# Homo sapiens APBB1IP – Amyloid beta A4 precursor protein-binding family B member 1-interacting protein

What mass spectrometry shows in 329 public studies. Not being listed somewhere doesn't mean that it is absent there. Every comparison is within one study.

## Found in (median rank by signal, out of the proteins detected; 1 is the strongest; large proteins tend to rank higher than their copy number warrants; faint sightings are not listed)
THP-1 macrophages (Homo sapiens with Vaccinia virus): no. 570 of 7200 (1 study)
B-ALL cells: no. 290 of 1800 (1 study)
CD4+CCR6+ T cells: no. 500 of 5000 (1 study)
iPSC-derived microglia: no. 600 of 6500 (3 studies, 580 to 890)
kidney cortex: no. 230 of 960 (1 study)
B cells: no. 410 of 2900 (3 studies, 410 to 730)
monocyte-derived dendritic cells: no. 380 of 2100 (1 study)
blood neutrophils: no. 510 of 3500 (10 studies, middle half 410 to 660)
Kasumi-1 cells: no. 600 of 4500 (3 studies, 590 to 950)
THP-1 macrophages: no. 570 of 4000 (10 studies, middle half 510 to 1300)
OCI-Ly1 cells: no. 820 of 7900 (1 study)
synovial membrane: no. 800 of 7000 (1 study)
NALM-6 cells: no. 870 of 8100 (1 study)
TEX cells: no. 810 of 6800 (1 study)
neutrophils: no. 550 of 2900 (5 studies, 380 to 750)
microglia: no. 930 of 7200 (1 study)
tumor-associated macrophages: no. 760 of 4700 (2 studies, 370 to 1200)
pleura: no. 830 of 5500 (1 study)
CD8+ T cells: no. 580 of 2400 (2 studies, 420 to 740)
peripheral blood mononuclear cells: no. 950 of 5900 (5 studies, 400 to 1300)
low-density neutrophils: no. 700 of 3200 (1 study)
LM2 cells: no. 1100 of 7400 (1 study)
memory T cells: no. 950 of 5500 (1 study)
regulatory T cells: no. 710 of 3100 (1 study)
intermediate monocytes: no. 840 of 4100 (1 study)
AML blasts: no. 990 of 5800 (2 studies, 750 to 1200)
thymus: no. 730 of 3100 (1 study)
HPB-ALL cells: no. 810 of 3200 (1 study)
U1 cells (Homo sapiens with Human immunodeficiency virus 1): no. 1200 of 6400 (1 study)
CD3+ T cells: no. 810 of 3100 (1 study)
naive T cells: no. 1100 of 5400 (1 study)
monocytes: no. 820 of 2900 (4 studies, 340 to 1300)
naive B cells: no. 870 of 3300 (2 studies, 460 to 1300)
CD4+ T cells: no. 1100 of 5200 (4 studies, 670 to 3500)
spleen: no. 870 of 3200 (1 study)
conventional CD4+ T cells: no. 830 of 3000 (1 study)
bone marrow mesenchymal stem cells: no. 1300 of 7100 (1 study)
SET-2 cells: no. 1200 of 5900 (1 study)
sputum: no. 800 of 2600 (1 study)
peripheral blood leukocytes: no. 1000 of 4100 (1 study)
lymphoblastoid cells: no. 960 of 3600 (2 studies, 960 to 970)
bone marrow: no. 1000 of 3800 (2 studies, 740 to 1300)
CD34+ hematopoietic stem/progenitor cells: no. 1400 of 7000 (1 study)
osteoblasts: no. 1400 of 7100 (1 study)
Burkitt lymphoma tumor: no. 1200 of 4900 (1 study)
786-O cells: no. 780 of 2200 (1 study)
monocyte-derived mature dendritic cells (Homo sapiens with Human alphaherpesvirus 2): no. 1000 of 3900 (1 study)
MOLT-4 cells: no. 1300 of 5600 (2 studies, 950 to 1600)
monocyte-derived mature dendritic cells: no. 1100 of 3900 (1 study)
bronchoalveolar lavage fluid: no. 990 of 3300 (2 studies, 890 to 1100)
leukemic stem/progenitor cells: no. 1500 of 7800 (1 study)
renal proximal tubular epithelial cells (Homo sapiens with BK polyomavirus): no. 1500 of 7500 (1 study)
T cells: no. 1100 of 4000 (5 studies, 440 to 1400)
RS4;11 cells: no. 1300 of 5800 (1 study)
renal proximal tubular epithelial cells: no. 1500 of 7500 (1 study)
Ramos cells: no. 1200 of 4500 (5 studies, 820 to 2200)
THP-1 cells (Homo sapiens with Mycobacterium marinum): no. 990 of 3100 (1 study)
activated CD4+ T cells: no. 1100 of 3400 (1 study)
monocyte-derived mature dendritic cells (Homo sapiens with Human alphaherpesvirus 1): no. 1100 of 3900 (1 study)
KARPAS-45 cells: no. 1100 of 3400 (1 study)
JeKo-1 cells: no. 1400 of 5500 (1 study)
mature monocyte-derived dendritic cells (Homo sapiens with human herpesvirus 2): no. 1200 of 3800 (1 study)
CD34+ bone marrow cells: no. 1200 of 4100 (1 study)
ME-1 cells: no. 1500 of 5800 (1 study)
mature monocyte-derived dendritic cells (Homo sapiens with human herpesvirus 1): no. 1200 of 3800 (1 study)
HEL92.1.7 cells: no. 1500 of 5800 (1 study)
tonsil: no. 1400 of 5000 (1 study)
THP-1 cells: no. 1400 of 4600 (18 studies, middle half 1100 to 2000)
SUP-T1 cells: no. 1000 of 2700 (2 studies, 960 to 1100)
CD8+ T cell clones: no. 1100 of 2800 (1 study)
peripheral blood leukemia cells: no. 1500 of 5600 (3 studies, 1100 to 1700)
mobilized peripheral blood CD34+ cells: no. 1800 of 8300 (1 study)
gingival crevicular fluid (Homo sapiens with microbial community): no. 1000 of 2500 (1 study)
chronic lymphocytic leukemia cells: no. 1300 of 3800 (3 studies)
monocytes (Homo sapiens with Zika virus): no. 1100 of 2800 (1 study)
Jurkat cells: no. 1600 of 5600 (19 studies, middle half 1300 to 2300)
QH cells: no. 1200 of 3500 (1 study)
substantia nigra: no. 1500 of 5200 (1 study)
circulating osteoprogenitor cells: no. 1100 of 2900 (1 study)
3D bone model: no. 1200 of 3300 (1 study)
KBM-7 cells: no. 1900 of 7500 (1 study)
induced regulatory T cells: no. 1300 of 3500 (1 study)
mature monocyte-derived dendritic cells: no. 1300 of 3800 (1 study)
AML cells: no. 1700 of 5800 (4 studies, 880 to 2200)
bone marrow leukemic blasts: no. 1000 of 2200 (1 study)
THP-1 cells (Homo sapiens with Semliki Forest virus): no. 1500 of 4900 (1 study)
monocyte-derived macrophages: no. 1600 of 5000 (8 studies, middle half 1100 to 1700)
umbilical cord blood: no. 1000 of 2200 (1 study)
subcutaneous adipose tissue: no. 1400 of 3900 (3 studies, 1200 to 1500)
MV4-11 cells: no. 1800 of 6300 (6 studies, 880 to 4700)
CD8+ CAR-T cells: no. 1800 of 6400 (1 study)
OCI-AML5 cells: no. 1800 of 5900 (1 study)
adipocytes: no. 1400 of 3700 (2 studies, 910 to 1900)
OCI-AML2 cells: no. 1700 of 5200 (2 studies, 1500 to 1900)
RPMI-8226 cells: no. 1900 of 6200 (2 studies, 1400 to 2400)
foreskin fibroblasts: no. 2000 of 7200 (1 study)
peripheral blood AML blasts: no. 1800 of 5500 (1 study)
A-498 cells: no. 1800 of 5300 (2 studies, 1600 to 1900)
surgical drain fluid: no. 1000 of 1700 (1 study)
macrophages: no. 1500 of 3600 (2 studies, 1400 to 1600)
CCRF-CEM cells: no. 1500 of 3600 (1 study)
drain fluid: no. 980 of 1500 (1 study)
sonicate fluid: no. 1400 of 2700 (1 study)
intervertebral disc (Homo sapiens with Mycobacterium tuberculosis): no. 970 of 1400 (1 study)
EOL-1 cells: no. 2000 of 5900 (1 study)
SEM cells: no. 2400 of 8100 (1 study)
Caki-2 cells: no. 1500 of 3300 (1 study)
ALL-SIL cells: no. 1500 of 3300 (1 study)
MEG-01 cells: no. 2300 of 7300 (2 studies, 2200 to 2400)
RCC4 cells: no. 2100 of 6300 (1 study)
mesenchymal stem cells: no. 2300 of 7500 (1 study)
1BR3-hTERT cells: no. 2300 of 7400 (1 study)
iPSC-derived macrophages: no. 1800 of 4500 (4 studies, 1200 to 3500)
pelvis: no. 2000 of 5400 (1 study)
PLB-985 cells: no. 2100 of 5900 (1 study)
ACHN cells: no. 1600 of 3400 (1 study)
U937 cells: no. 2000 of 5400 (6 studies, 500 to 3000)
vertebra: no. 2200 of 5700 (1 study)
Caki-1 cells: no. 1700 of 3400 (1 study)
KMS-34 cells: no. 2000 of 4700 (1 study)
ovarian clear cell carcinoma cells: no. 2300 of 6100 (1 study)
HMy2.C1R cells: no. 2600 of 7700 (1 study)
visceral adipose tissue: no. 1400 of 2300 (1 study)
pancreatic tumor: no. 2700 of 8200 (2 studies, 2300 to 3100)
bone marrow plasma cells: no. 2300 of 5900 (1 study)
metastatic pancreatic ductal adenocarcinoma tumor: no. 2500 of 7000 (1 study)
skeletal muscle myotubes: no. 1800 of 3600 (1 study)
lung: no. 2900 of 8800 (3 studies, 2800 to 3400)
UT-7 cells: no. 2400 of 5900 (1 study)
NB4 cells: no. 2200 of 4900 (2 studies, 900 to 3500)
MUTZ-3 cells: no. 2000 of 4200 (1 study)
cultured adipocytes: no. 2400 of 6000 (1 study)
SD-1 cells: no. 2400 of 5700 (1 study)
BJ-5ta cells: no. 2600 of 6400 (1 study)
synovial fibroblasts: no. 2500 of 6000 (1 study)
skull: no. 2300 of 5100 (1 study)
C1R cells: no. 1600 of 2200 (1 study)
brown adipocytes: no. 1800 of 3100 (1 study)
PL-21 cells: no. 2500 of 5700 (1 study)
ML-2 cells: no. 2600 of 5800 (1 study)
HEL cells: no. 2600 of 5500 (1 study)
BT-549 cells: no. 3000 of 7500 (1 study)
lung tumor: no. 2900 of 6600 (3 studies, 2300 to 4200)
fibroblasts (Homo sapiens with Murine respirovirus): no. 3000 of 7300 (1 study)
MOLT-16 cells: no. 2100 of 3400 (1 study)
acute myeloid leukemia cells: no. 2400 of 4300 (1 study)
Mono-Mac-6 cells: no. 2800 of 6000 (1 study)
primary hepatocytes: no. 2700 of 5400 (2 studies, 2200 to 3100)
A1847 cells: no. 2500 of 4400 (1 study)
OCI-AML3 cells: no. 2500 of 4300 (3 studies, 1500 to 3000)
colon: no. 2900 of 5800 (2 studies, 1200 to 4500)
skin fibroblasts: no. 2700 of 5100 (4 studies, 1500 to 3300)
MDA-MB-231-LM2 cells: no. 2800 of 5600 (1 study)
meibomian gland carcinoma cells: no. 2300 of 3800 (1 study)
MDA-MB-231 cells: no. 2900 of 5800 (16 studies, middle half 2500 to 3600)
kidney: no. 2600 of 4600 (2 studies, 760 to 4400)
hTERT RPE-1 cells: no. 3400 of 7800 (2 studies, 2900 to 3900)
CD4+ CAR-T cells: no. 2800 of 5100 (1 study)
U-87 MG cells: no. 2900 of 5500 (2 studies, 1300 to 4500)
MM.1S cells: no. 3300 of 7100 (2 studies, 2300 to 4300)
BLM cells: no. 3400 of 7700 (1 study)
KG-1 cells: no. 3000 of 6000 (1 study)
P12-ICHIKAWA cells: no. 2300 of 3300 (1 study)
luminal progenitor cells: no. 3000 of 5800 (1 study)
HPNE cells: no. 2800 of 4900 (1 study)
KG-1a cells: no. 3000 of 6000 (1 study)
mesangial cells: no. 3300 of 6800 (1 study)
MOLM-13 cells: no. 3500 of 7600 (2 studies, 1600 to 5400)
pelvis bone marrow: no. 3000 of 5500 (1 study)
AMO-1 cells: no. 3000 of 5300 (1 study)
MM6 cells: no. 3200 of 5900 (1 study)
fibroblasts: no. 2800 of 4700 (3 studies, 2200 to 3100)
dermal fibroblasts: no. 3100 of 5700 (5 studies, 1600 to 3500)
SIG-M5 cells: no. 3200 of 5800 (1 study)
OVCAR-8 cells: no. 3500 of 6600 (1 study)
HL-60 cells: no. 3300 of 5900 (1 study)
liver metastasis: no. 3600 of 7000 (1 study)
melanoma: no. 3700 of 7300 (1 study)
liver: no. 3100 of 5100 (11 studies, middle half 2800 to 3300)
vertebra bone marrow: no. 3200 of 5400 (1 study)
NCI-H929 cells: no. 4100 of 8500 (1 study)
breast: no. 3600 of 6600 (2 studies, 3500 to 3800)
craniopharyngioma: no. 3300 of 5300 (1 study)
breast tumor: no. 3500 of 5800 (2 studies, 2800 to 4100)
carotid atherosclerotic plaque: no. 3000 of 4400 (1 study)
OPM-2 cells: no. 4100 of 8100 (1 study)
colorectal tumor: no. 4600 of 10000 (1 study)
HK-2 cells (Homo sapiens with Severe acute respiratory syndrome coronavirus 2): no. 3000 of 4300 (1 study)
bile duct: no. 3200 of 4600 (1 study)
T2 cells: no. 3200 of 4700 (1 study)
head and neck squamous cell carcinoma tumor: no. 4600 of 9200 (1 study)
thoracic aorta: no. 4000 of 6800 (1 study)
bone marrow mesenchymal stromal cells: no. 3700 of 5800 (1 study)
T-ALL cells: no. 4200 of 7500 (1 study)
ovarian tumor: no. 4200 of 7300 (3 studies, 3900 to 4600)
osteosarcoma cells: no. 4100 of 7100 (1 study)
white matter: no. 4100 of 6900 (1 study)
kidney tubular epithelial cells: no. 4800 of 9200 (1 study)
liver spheroids: no. 3900 of 5900 (1 study)
HMC3 cells: no. 4600 of 8200 (1 study)
proximal tubular epithelial cells: no. 4300 of 6400 (1 study)
giant cell tumor of bone cells: no. 4800 of 7000 (1 study)
HFFF-TERT fibroblasts (Homo sapiens with human cytomegalovirus): no. 5000 of 7300 (1 study)
GAMG cells: no. 5100 of 7400 (1 study)
JJN-3 cells: no. 5600 of 8400 (1 study)
LPS141 cells: no. 5700 of 8200 (1 study)
lymphoma cell lines: no. 6000 of 9100 (1 study)
Merkel cell carcinoma xenograft tumor (Homo sapiens with Mus musculus): no. 7300 of 11000 (1 study)

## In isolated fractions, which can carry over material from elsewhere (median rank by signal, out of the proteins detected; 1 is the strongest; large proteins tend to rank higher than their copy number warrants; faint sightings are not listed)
neutrophils, cytosol: no. 300 of 1500 (1 study)
THP-1 macrophages, lipid droplets: no. 470 of 1600 (1 study)
Jurkat cells, extracellular vesicles: no. 800 of 4100 (2 studies, 710 to 900)

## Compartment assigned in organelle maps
cytosol: SGBS adipocytes, SGBS preadipocytes, THP-1 cells
cytoplasm: liver
plasma membrane: THP-1 cells

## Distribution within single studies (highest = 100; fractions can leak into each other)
kidney cancer cell lines 100, haematopoietic and lymphoid cancer cell lines 80, pleura cancer cell lines 22, upper aerodigestive tract cancer cell lines 10, down to endometrium cancer cell lines 4
MDA-MB-231 cells 100, BT-549 cells 20, HCC1599 cells 19, HCC1937 cells 18, down to HCC2157 cells 11
Kupffer cells 100, hepatocytes 11
foreskin fibroblasts 100, induced pluripotent stem cells 13, embryoid bodies 11
BEL-1 cells cell surface 100, KOPN-8 cells cell surface 61, TOM-1 cells cell surface 56, SUP-B15 cells cell surface 50, down to BV-173 cells cell surface 22
Kasumi-1 cells 100, SET-2 cells 77, THP-1 cells 61, RS4;11 cells 59, down to HL-60 cells 4
COG-LL-402h cells 100, 380 cells 93, COG-LL-319h cells 93, MHH-CALL-3 cells 85, down to BE-13 cells 19
adipocytes 100, white adipose tissue 74, stromal vascular fraction 30
HLE cells 100, HLF cells 66, SNU-387 cells 22, Huh7 cells 6, down to PLC/PRF/5 cells 1
Jurkat cells 100, BLM cells 99, LPS141 cells 30, SK-MEL-147 cells 24, down to SK-MEL-2 cells 19
HLE cells 100, HLF cells 65, SNU-387 cells 22, Huh7 cells 6, down to PH5CH-LTm cells 1
NOMO-1 cells 100, K562 cells 40, MOLM-16 cells 38

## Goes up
thalidomide-degrader-resistant vs parental, in human A1847 ovarian cancer cells: 2.3-fold (n=4)
osteogenic induction for 14 days vs growth medium (day 0), mock control cells, in human ASC/TERT1 adipose-derived mesenchymal stem cells carrying an empty vector: 9.7-fold (n=3)
24 h after induction vs uninduced, both DMSO vehicle, in chromatin fraction of human BLaER1 cells: 4-fold (n=3)
7 days storage vs immediate processing, citrate tube, in large extracellular vesicles isolated from blood plasma of healthy adults: quantified only in Citrate 7 d (n=3)
inflamed Crohn's disease vs non-IBD control, in colon mucosa from surgical resections of humans: 2.1-fold (n=8)
rosiglitazone vs solvent control, in adipocytes differentiated in culture from stromal vascular fraction cells of human subcutaneous adipose tissue: 3.5-fold (n=7)
embryoid body differentiation vs undifferentiated stem cells, in embryoid bodies differentiated from human HS980 embryonic stem cells vs human HS980 embryonic stem cells: 1.7-fold (n=3)
venetoclax-azacitidine resistant subline vs parental, in human HL-60 acute myeloid leukemia cells: 2.8-fold (n=4)
sodium butyrate (0.5 mM, 5 days) vs undifferentiated, in human HL-60 clone 15 cells: 1.8-fold (n=4)
sodium butyrate plus IL-5 (5 days) vs undifferentiated, in human HL-60 clone 15 cells: 2.1-fold (n=4)
activation for 6 h vs unstimulated, in human Jurkat T cells: 1.7-fold (n=3)
activation for 18 h vs unstimulated, in human Jurkat T cells: 1.9-fold (n=3)
lymphocyte-rich hepatocellular carcinoma vs adjacent normal tissue, in formalin-fixed paraffin-embedded liver tissue from patients with hepatocellular carcinoma: 3.2-fold (n=13)
palbociclib (7 days) vs DMSO, serum-free medium for the last 24 h, in human MDA-MB-231 breast cancer cells: 1.4-fold (n=3)
M2a (M-CSF, then IL-4 and IL-13) vs M1 (GM-CSF, then LPS and IFN-γ), in primary human monocyte-derived macrophages differentiated in vitro from blood CD14+ monocytes: 3.2-fold (n=4)
M2c (M-CSF, then IL-10) vs M1 (GM-CSF, then LPS and IFN-γ), in primary human monocyte-derived macrophages differentiated in vitro from blood CD14+ monocytes: 2.2-fold (n=4)
2 days after wounding vs 1 day after wounding, in full-thickness skin biopsies from leg wounds of healthy older adults: 1.7-fold (n=14)
7 days after wounding vs 1 day after wounding, in full-thickness skin biopsies from leg wounds of healthy older adults: 1.5-fold (n=14)
periprosthetic joint infection vs non-infectious arthroplasty failure, in sonicate fluid from arthroplasty components removed at revision surgery from people: 2.5-fold (n=24)
2% DMSO vs N2B27 medium without DMSO, in human naive pluripotent stem cells differentiated in 2D culture toward trophectoderm: 1.7-fold
prostratin vs untreated, in human U1 promonocytic cells latently infected with HIV-1: 1.6-fold (n=3)

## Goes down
EBV infection (2 days) vs uninfected, in primary B cells isolated from human peripheral blood and cultured: 1.6-fold (n=3)
EBV infection (4 days) vs uninfected, in primary B cells isolated from human peripheral blood and cultured: 2.1-fold (n=3)
EBV infection (7 days) vs uninfected, in primary B cells isolated from human peripheral blood and cultured: 2-fold (n=3)
EBV infection (14 days) vs uninfected, in primary B cells isolated from human peripheral blood and cultured: 2-fold (n=3)
EBV infection (28 days) vs uninfected, in primary B cells isolated from human peripheral blood and cultured: 1.8-fold (n=3)
STM METTL3 inhibitor vs DMSO, in cultured human cells: 1.4-fold (n=4)
polychromatophilic stage vs late basophilic stage, in FACS-sorted erythroid cells from in vitro differentiation of human CD34+ hematopoietic stem and progenitor cells: 2.7-fold (n=4)
iPSC 201B7 vs parental dermal fibroblasts, in human induced pluripotent stem cells 201B7 vs human dermal fibroblasts HDF1388 in culture: quantified only in Fibroblasts (n=3)
IFNγ plus LPS vs IL-4 (48 h), in macrophages differentiated from human induced pluripotent stem cells: 3.8-fold (n=3)
CTL019 CAR-T cells (3 days) vs no CAR-T cells, non-targeting control, in human JeKo-1 mantle cell lymphoma cells with CRISPR activation: 2.2-fold (n=3)
erdafitinib-resistant vs parental, in human JMSU1 bladder cancer cells: 1.5-fold (n=3)
M1 macrophages vs monocytes, in monocyte-derived myeloid cells from healthy human blood donors vs monocytes from healthy human blood donors: 2-fold (n=3)
CD44 siRNA knockdown vs control, in human MDA-MB-231 breast cancer cells: 1.3-fold (n=3)
M1 polarization (LPS + IFN-gamma) vs M2 polarization (IL-4 + IL-13), in in vitro polarized macrophages derived from blood monocytes of healthy donors: 2-fold (n=3)
IFN-γ (48 h) vs no IFN-γ, both with negative control siRNA, in human NCI-H1944 lung adenocarcinoma cells: 1.3-fold (n=3)
doxycycline-induced EWSR1-FLI1 knockdown vs untreated, in human RD-ES Ewing sarcoma cells with doxycycline-inducible EWSR1-FLI1 shRNA: 2.3-fold (n=3)
10 µM TBBPA vs DMSO (8 days), in in vitro differentiated human SGBS adipocytes: 3.7-fold (n=4)
10 µM TCBPA vs DMSO (8 days), in in vitro differentiated human SGBS adipocytes: 2.4-fold (n=4)
CDS2 knockout vs control sgRNA, in human SK-MEL-2 melanoma cells: 2.3-fold (n=4)
ELX/TEZ/IVA treatment vs baseline before treatment, in sputum of people with cystic fibrosis: 1.5-fold (n=23)
chronic vs acute stimulation at day 6, in in vitro stimulated primary human T cells: 2.3-fold (n=3)
chronic vs acute stimulation at day 8, in in vitro stimulated primary human T cells: 2.6-fold (n=3)
reconditioning with whole blood vs decellularized, in tissue-engineered human veins: 1.8-fold (n=15)

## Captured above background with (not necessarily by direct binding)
nanoparticle set A enrichment vs no nanoparticles, in human cerebrospinal fluid peptides in the flow-through of mixed-mode anion exchange glycopeptide enrichment: quantified only in Nanoparticle A (n=2)
nanoparticle set B enrichment vs no nanoparticles, in human cerebrospinal fluid peptides in the flow-through of mixed-mode anion exchange glycopeptide enrichment: quantified only in Nanoparticle B (n=2)
UltraID-MALT1 wild type vs UltraID-P2A-MALT1 control, in streptavidin pull-downs of biotin-labelled proteins from MALT1-knockout Jurkat cells reconstituted with UltraID constructs: quantified only in UltraID-MALT1 wt (n=3)
BirA-KINDLIN3 vs wild type, both with biotin, in streptavidin pull-downs from human NB4 promyelocytic leukemia cells differentiated with ATRA for 7 days: 21-fold (n=3)

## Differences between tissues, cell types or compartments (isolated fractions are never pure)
primary adipocytes vs stromal vascular fraction, in Homo sapiens: 3.3-fold higher (n=7)
immune-enriched vs tumor-enriched cellular neighborhood, in archival FFPE triple-negative breast cancer tissue, laser-microdissected cellular neighborhoods: quantified only in immune-enriched (n=4)
nucleus vs cytosol, resting cells, in Homo sapiens CD4+ T cells: 3.8-fold lower (n=3)
membrane/organelle fraction vs cytosol, resting cells, in Homo sapiens CD4+ T cells: 3-fold lower (n=3)
fibroblasts vs iPSCs, in Homo sapiens: 7.5-fold higher (n=3)
HLE cells vs PH5CH hepatocytes, in Homo sapiens: 110-fold higher (n=3)
30,000 g pellet vs 10,000 g pellet, in extracellular vesicles from conditioned medium of human Jurkat cells: 2-fold higher (n=3)
100,000 g pellet vs 10,000 g pellet, in extracellular vesicles from conditioned medium of human Jurkat cells: 3.8-fold higher (n=3)
low-density vs normal-density neutrophils, both from G-CSF-treated donors, in Homo sapiens: 2.2-fold lower (n=6)
low-density vs normal-density neutrophils, both after surgery, in Homo sapiens: 2.1-fold lower (n=4)
fibroblast-like synoviocytes vs mesenchymal stromal cells, in Homo sapiens: 3-fold higher (n=5)
whole adipose tissue vs stromal vascular fraction, in Homo sapiens: 2.4-fold higher (n=7)

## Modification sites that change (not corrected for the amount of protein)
S525 and/or S526 phosphorylation (Q7Z5R6): 2 µM rosiglitazone vs solvent control, in differentiated human SGBS adipocytes at day 12: 8-fold higher (n=4)
S526 phosphorylation (Q7Z5R6): activation for 6 h vs unstimulated, in human Jurkat T cells: 1.7-fold higher (n=3)
S526 phosphorylation (Q7Z5R6): overnight delay vs direct processing, both snap-frozen, in mononuclear cells from acute myeloid leukemia patient blood, snap-frozen: 2.5-fold higher (n=2)
S526 phosphorylation (Q7Z5R6): 18 nM carfilzomib (24 h) vs DMSO, in human MM.1S multiple myeloma cells: 22-fold higher (n=3)
S526 phosphorylation (Q7Z5R6): DYRK1B-SFB overexpression (doxycycline, 36 h) vs DYRK1B control line, in human RPE1 epithelial cells: 1.7-fold higher (n=2)
S526 phosphorylation (Q7Z5R6): SCF (8 min) vs untreated, in human skin-derived mast cells cultured from skin: 6.2-fold higher (n=3)
S526 phosphorylation (Q7Z5R6): SCF (30 min) vs untreated, in human skin-derived mast cells cultured from skin: 6.2-fold higher (n=3)
S526 phosphorylation (Q7Z5R6): SCF (8 min) vs untreated, in human skin-derived mast cells cultured from foreskin tissue: 6.2-fold higher (n=3)
S526 phosphorylation (Q7Z5R6): SCF (30 min) vs untreated, in human skin-derived mast cells cultured from foreskin tissue: 6.2-fold higher (n=3)
S526 phosphorylation (Q7Z5R6): lipid-tethered Siglec-9 glycopolypeptide vs vehicle, both with LPS for 5 min, in CMAS knockout THP-1 macrophages stimulated with LPS: 1.3-fold higher (n=3)
S531 phosphorylation (Q7Z5R6): 30 min anti-IgM stimulation vs unstimulated, both with DMSO solvent, in human BL-2 Burkitt lymphoma cells: 2.3-fold lower (n=2)
T534 phosphorylation (Q7Z5R6): 30 min anti-IgM stimulation vs unstimulated, both with DMSO solvent, in human BL-2 Burkitt lymphoma cells: 1.8-fold lower (n=2)